# Sus scrofa Terminal nucleotidyltransferase 4B (TENT4B)

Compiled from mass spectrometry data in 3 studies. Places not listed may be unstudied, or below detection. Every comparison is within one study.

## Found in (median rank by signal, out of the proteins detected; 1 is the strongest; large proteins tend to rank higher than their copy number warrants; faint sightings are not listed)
• pancreas  #1800 of 6000 (1 study)
• liver  #3600 of 5600 (1 study)
• pituitary gland  #4100 of 6400 (1 study)